## Transcription initiation factor TFIID subunit 7 (TAF7), Homo sapiens (entries 1 to 202 of 405)

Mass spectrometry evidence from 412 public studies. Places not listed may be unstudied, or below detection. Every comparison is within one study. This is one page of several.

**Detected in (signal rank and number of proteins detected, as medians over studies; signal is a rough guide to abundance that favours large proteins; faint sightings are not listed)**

- mammary xenograft tumor (Homo sapiens with Mus musculus); #1700 of 8100 (1 study)
- RC-K8 cells; #1900 of 7800 (1 study)
- HFFF-TERT fibroblasts (Homo sapiens with Human betaherpesvirus 5); #1800 of 6200 (1 study)
- OECM-1 cells; #1900 of 6700 (1 study)
- hESC-derived organoids; #2000 of 7200 (1 study)
- HFFF-TERT fibroblasts (Homo sapiens with human cytomegalovirus); #1800 of 5800 (1 study)
- MCF7 and T47D cells; #2100 of 7400 (1 study)
- iPSC-derived neuronal cells; #2200 of 7600 (1 study)
- cancer cell lines; #2200 of 6900 (2 studies, 1900 to 2600)
- LM2 cells; #2300 of 7400 (1 study)
- Flp-In T-REx 293 cells; #2500 of 8300 (1 study)
- synovial fibroblasts; #1300 of 2200 (1 study)
- iPSC-derived neural cells; #2700 of 8300 (1 study)
- fibroblasts (Homo sapiens with Murine respirovirus); #2500 of 7300 (1 study)
- QBI-293 cells; #2500 of 7000 (1 study)
- KM12 cells; #2400 of 6700 (1 study)
- T-ALL cells; #2600 of 7500 (1 study)
- embryonic stem cells; #2900 of 9000 (3 studies, 1900 to 3800)
- neural stem cells; #2800 of 8400 (2 studies, 2300 to 3400)
- MM.1S cells; #2600 of 6900 (4 studies, 2200 to 3000)
- SUM159PT cells; #2600 of 6800 (2 studies, 1600 to 3600)
- pericytes (Homo sapiens with Severe acute respiratory syndrome coronavirus 2); #2600 of 6500 (1 study)
- HCT-15 cells; #2500 of 5900 (2 studies, 1400 to 3600)
- U2OS cells; #2900 of 7800 (6 studies, 1700 to 4900)
- GSC456 glioblastoma stem cells; #2800 of 7000 (1 study)
- KCNR cells; #3100 of 8700 (1 study)
- pancreatic cancer cell lines; #2000 of 3500 (1 study)
- Mast97 cells; #3100 of 8700 (1 study)
- H1299 cells; #2900 of 7500 (2 studies, 2700 to 3200)
- neural progenitor cells; #2900 of 7300 (3 studies, 2700 to 3300)
- NCI-H929 cells; #3100 of 8500 (1 study)
- pericytes (Homo sapiens with Human immunodeficiency virus 1 with Severe acute respiratory syndrome coronavirus 2); #2800 of 6500 (1 study)
- SK-BR-3 cells; #2600 of 5700 (2 studies, 1700 to 3500)
- SW480 cells; #3000 of 7400 (6 studies, 2600 to 4400)
- A375 cells; #3100 of 8000 (5 studies, 1500 to 3900)
- pluripotent stem cells; #2600 of 5600 (1 study)
- 1BR3-hTERT cells; #3000 of 7400 (1 study)
- HMy2.C1R cells; #3100 of 7700 (1 study)
- 1321N1 cells; #3700 of 11000 (1 study)
- colorectal cancer organoids; #2800 of 6300 (2 studies, 2700 to 3000)
- KM12C cells; #2900 of 6800 (1 study)
- skeletal muscle; #2600 of 5100 (1 study)
- NALM-6 cells; #3300 of 8100 (1 study)
- colon organoids; #3100 of 7500 (1 study)
- induced pluripotent stem cells; #3200 of 7800 (11 studies, middle half 2900 to 3400)
- SNU-423 cells; #3000 of 6600 (1 study)
- MAST109 cells; #3500 of 8700 (1 study)
- stem cell-derived cerebral organoids; #2800 of 5600 (1 study)
- LNCaP cells; #3300 of 7600 (2 studies, 3000 to 3600)
- double-positive cells; #2900 of 5800 (1 study)
- pericytes; #3000 of 6500 (1 study)
- OCI-Ly1 cells; #3400 of 7900 (1 study)
- A375R cells; #2900 of 5600 (1 study)
- neurons; #2900 of 5800 (1 study)
- Hep3B2.1-7 cells; #3100 of 6600 (1 study)
- MEL202 R625G-DEG cells; #3400 of 7900 (1 study)
- iPSC-derived endothelial cells; #3200 of 6700 (1 study)
- GAMG cells; #3200 of 7000 (2 studies, 3100 to 3400)
- transplanted colon organoids; #3200 of 6700 (1 study)
- KM12SM cells; #3200 of 6700 (1 study)
- GP2d cells; #3200 of 6700 (1 study)
- JJN-3 cells; #3600 of 8400 (1 study)
- K562 cells; #3300 of 7000 (15 studies, middle half 2900 to 3700)
- glioblastoma cells; #3300 of 7200 (3 studies, 2200 to 4500)
- MIA PaCa-2 cells; #3200 of 6500 (6 studies, 2300 to 4800)
- BeWo b30 cells; #2300 of 3300 (1 study)
- urothelial cells; #3400 of 7500 (1 study)
- fibroblasts (Homo sapiens with human cytomegalovirus); #3200 of 6600 (1 study)
- TT cells; #3600 of 8100 (1 study)
- T-REx-293 cells; #3800 of 8900 (1 study)
- cancer-associated fibroblasts; #3300 of 6700 (2 studies, 1700 to 4900)
- T47D cells; #3000 of 5600 (5 studies, 2500 to 4000)
- urothelial cells (Homo sapiens with BK polyomavirus); #3500 of 7500 (1 study)
- prostate cancer cells; #3700 of 8400 (2 studies, 2200 to 5100)
- MDA-MB-231-LM2 cells; #3000 of 5600 (1 study)
- LS180 cells; #4200 of 11000 (1 study)
- MCF-7 cells; #3400 of 6900 (15 studies, middle half 2600 to 3700)
- SW620 cells; #3400 of 6800 (3 studies, 3300 to 4500)
- memory T cells; #3100 of 5500 (1 study)
- HMC3 cells; #3700 of 8100 (2 studies, 3600 to 3800)
- PNT1A cells; #3000 of 5300 (1 study)
- stem cell-derived islets; #2800 of 4700 (1 study)
- SH-SY5Y cells; #3800 of 8600 (8 studies, middle half 3100 to 4400)
- HAP1 cells; #3500 of 7200 (7 studies, 2900 to 4600)
- dermal microvascular endothelial cells; #3400 of 6500 (1 study)
- DAOY cells; #3500 of 7000 (1 study)
- KYSE-270 cells; #3800 of 8300 (1 study)
- SW1990 cells; #3500 of 7000 (1 study)
- trophectoderm-like cells; #3900 of 8600 (1 study)
- melanoma cells; #3600 of 7400 (1 study)
- MelJuSo cells; #3400 of 6700 (1 study)
- cerebral organoids; #3500 of 6800 (4 studies, 2900 to 4200)
- CD4+ T cells; #3700 of 7700 (2 studies, 3400 to 4000)
- RPMI-8226 cells; #3300 of 6200 (2 studies, 3100 to 3500)
- AC16 cells (Homo sapiens with Severe acute respiratory syndrome coronavirus 2); #2800 of 4400 (1 study)
- TIG-3 cells; #3500 of 6700 (1 study)
- COR-L24 cells; #3900 of 8500 (1 study)
- THP-1 macrophages; #3400 of 6300 (2 studies, 3300 to 3500)
- HepG2 cells; #3800 of 7700 (11 studies, middle half 3500 to 4200)
- NCI-H660 cells; #4200 of 9500 (1 study)
- iPSC-derived cardiomyocytes; #3500 of 6500 (3 studies, 3400 to 4500)
- mobilized peripheral blood CD34+ cells; #3900 of 8300 (1 study)
- mammary epithelial and breast cancer cell lines; #2800 of 4300 (1 study)
- iPSC-derived midbrain progenitor cells; #3500 of 6700 (1 study)
- lung adenocarcinoma cells; #3700 of 7100 (2 studies, 3000 to 4400)
- HaCaT cells; #4000 of 8400 (3 studies, 3700 to 5500)
- A2780 cells; #3800 of 7600 (2 studies, 2700 to 4800)
- HEK293T cells; #3700 of 7400 (13 studies, middle half 3200 to 4200)
- Ishikawa cells; #3600 of 6800 (1 study)
- peripheral blood mononuclear cells; #3400 of 5900 (2 studies, 2900 to 3800)
- Flp-In 293 cells; #3900 of 7700 (1 study)
- Panc 10.05 cells; #3300 of 5500 (1 study)
- VCaP cells; #3700 of 7100 (1 study)
- RKO cells; #3700 of 7000 (5 studies, 3500 to 4300)
- renal proximal tubular epithelial cells (Homo sapiens with BK polyomavirus); #3900 of 7500 (1 study)
- Calu-3 cells (Homo sapiens with Severe acute respiratory syndrome coronavirus 2); #3900 of 7500 (2 studies, 3500 to 4200)
- 143B cells; #3000 of 4500 (1 study)
- renal proximal tubular epithelial cells; #3900 of 7500 (1 study)
- NCI-H2030 cells; #3500 of 6200 (1 study)
- MDA-MB-468 cells; #4100 of 8200 (2 studies, 3500 to 4600)
- fibroblasts; #3800 of 7300 (3 studies, 2600 to 4400)
- VL-17A cells; #3500 of 6100 (1 study)
- THP-1 macrophages (Homo sapiens with Vaccinia virus); #3800 of 7200 (1 study)
- BT-549 cells; #3800 of 7200 (2 studies, 3700 to 4000)
- iPSC-derived microglia; #3600 of 6500 (1 study)
- iPSC-derived retinal pigment epithelium; #3900 of 7600 (1 study)
- Hs 578T cells; #3400 of 5500 (1 study)
- A431 cells; #4000 of 8000 (2 studies, 3700 to 4400)
- MDA-MB-231 cells; #3700 of 6500 (12 studies, middle half 3100 to 4200)
- SCC13 cells; #3000 of 4400 (1 study)
- EA.hy926 cells; #4000 of 7900 (2 studies, 3500 to 4600)
- SEM cells; #4100 of 8100 (1 study)
- A549 cells (Homo sapiens with Influenza A virus); #4300 of 8800 (2 studies, 3600 to 5000)
- endothelial colony forming cells; #4200 of 8300 (1 study)
- leukemic stem/progenitor cells; #4100 of 7800 (1 study)
- hTERT RPE-1 cells; #4000 of 7800 (2 studies, 3300 to 4800)
- KM12L4a cells; #3400 of 5600 (1 study)
- BJ-5ta cells; #3700 of 6400 (1 study)
- OPM-2 cells; #4100 of 8100 (1 study)
- cholangiocytes; #4000 of 7500 (1 study)
- SNU-C5 cells (Homo sapiens with Escherichia coli); #4400 of 9100 (1 study)
- bone marrow mesenchymal stromal cells; #3600 of 5800 (1 study)
- EBC-1 cells; #3900 of 7100 (1 study)
- SNU-C5 cells; #4200 of 8000 (1 study)
- SK-MEL-2 cells; #3800 of 6600 (1 study)
- lentoid bodies; #4400 of 8700 (1 study)
- H441 cells; #4100 of 7700 (2 studies, 3100 to 5200)
- lymphoma cell lines; #4500 of 9100 (1 study)
- LS1034 cells; #4200 of 7900 (1 study)
- U251 cells; #3800 of 6600 (2 studies, 3700 to 4000)
- MOLT-4 cells; #3700 of 6100 (1 study)
- patient-derived tumoroids; #3800 of 6600 (1 study)
- HEK293 cells; #4000 of 7200 (24 studies, middle half 3400 to 4700)
- AML cells; #3600 of 5800 (2 studies, 3100 to 4200)
- SK-MEL-147 cells; #4200 of 8000 (1 study)
- kidney tubular epithelial cells; #4600 of 9200 (1 study)
- colon goblet cells; #3900 of 6800 (1 study)
- IMR-90 cells; #4100 of 7500 (1 study)
- AC16 cells; #3900 of 6500 (2 studies, 3600 to 4100)
- AsPC-1 cells; #3900 of 6700 (1 study)
- NCI-H1975 cells; #4300 of 7900 (1 study)
- glioma stem cells; #4400 of 8500 (2 studies, 3900 to 5000)
- PANC-1 cells; #4100 of 7200 (4 studies, 2900 to 4400)
- lung; #4800 of 9800 (2 studies, 4100 to 5500)
- medulloblastoma tumor; #4400 of 8300 (1 study)
- naive T cells; #3600 of 5400 (1 study)
- LX-2 cells; #4100 of 7300 (2 studies, 3300 to 5000)
- cultured cancer cells; #4400 of 8300 (1 study)
- T24 cells; #4300 of 7700 (2 studies, 3300 to 5200)
- aortic smooth muscle cells; #3500 of 5300 (1 study)
- Ewing sarcoma xenograft tumors (Homo sapiens with Mus musculus); #3600 of 5600 (1 study)
- medulloblastoma; #4300 of 7700 (2 studies, 4200 to 4400)
- HEK293 Flp-In cells; #4500 of 8400 (1 study)
- Jurkat cells; #4300 of 7500 (7 studies, 3400 to 5600)
- THP-1 cells; #3800 of 6000 (5 studies, 2600 to 4100)
- testis; #3800 of 5700 (1 study)
- cervical squamous cell carcinoma cells; #4000 of 6300 (1 study)
- DLD-1 cells; #4700 of 8900 (3 studies, 2300 to 5300)
- HT-29 cells; #4700 of 9100 (3 studies, 4400 to 5300)
- U-937 cells; #4000 of 6400 (3 studies, 4000 to 4300)
- A549 cells; #4300 of 7500 (14 studies, middle half 3700 to 4600)
- iPSC-derived macrophages; #4800 of 9100 (1 study)
- induced neurons; #4400 of 7600 (3 studies, 2900 to 5900)
- HCT116 cells; #4500 of 8100 (8 studies, middle half 3900 to 4800)
- skin organoid epidermis; #4200 of 7100 (1 study)
- fibroblasts (Homo sapiens with Human betaherpesvirus 5); #4200 of 6900 (1 study)
- Huh7 cells (Homo sapiens with MERS coronavirus); #4200 of 6900 (1 study)
- dermal fibroblasts; #3900 of 5900 (1 study)
- ARPE-19 cells; #4600 of 8300 (1 study)
- Merkel cell carcinoma xenograft tumor (Homo sapiens with Mus musculus); #5200 of 11000 (1 study)
- LPS141 cells; #4100 of 6600 (1 study)
- CD34+ hematopoietic stem/progenitor cells; #4200 of 7000 (1 study)
- BLM cells; #4500 of 7700 (1 study)
- BT-474 cells; #4500 of 7700 (2 studies, 3500 to 5400)
- A-498 cells; #4400 of 7400 (1 study)
- NCI-H1568 cells; #4300 of 7200 (1 study)
- Huh7 cells (Homo sapiens with SARS coronavirus); #4100 of 6500 (1 study)
- blastocyst; #3900 of 5800 (1 study)
- LP-1 cells; #4600 of 8100 (1 study)
- SK-MEL-28 cells; #5300 of 11000 (1 study)
- NB1 cells; #4700 of 8300 (2 studies, 4300 to 5100)
- HT-1080 cells; #4700 of 8500 (2 studies, 3900 to 5500)